## Probable gamma-butyrobetaine dioxygenase (gbh-1), Caenorhabditis elegans

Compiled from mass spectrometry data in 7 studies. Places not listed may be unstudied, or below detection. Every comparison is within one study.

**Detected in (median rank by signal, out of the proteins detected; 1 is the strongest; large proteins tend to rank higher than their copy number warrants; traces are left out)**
* whole organism: #2400 of 4200 (2 studies, 1700 to 3000)
* L4 larva: #3400 of 6000 (1 study)
* whole body: #3400 of 5800 (2 studies, 3200 to 3700)
* young adult: #3700 of 5400 (1 study)

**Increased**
* whole adult Caenorhabditis elegans worms fed E. coli HT115 | adult day 12 vs adult day 2, both control RNAi | 2.1x (n=5)

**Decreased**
* soluble fraction of lysate from non-synchronized hsp-17 deletion Caenorhabditis elegans heated at 37 °C | added Hsp17 vs no added chaperone | 1.7x (n=4)
* soluble fraction of lysate from non-synchronized hsp-17 deletion Caenorhabditis elegans heated at 37 °C | added Sip1 vs no added chaperone | 1.6x (n=4)
* whole 4-day-old adult Caenorhabditis elegans EG1285 unc-47p::GFP GABAergic reporter worms | 200 µg/mL silica nanoparticles vs water mock control | 1.9x (n=6)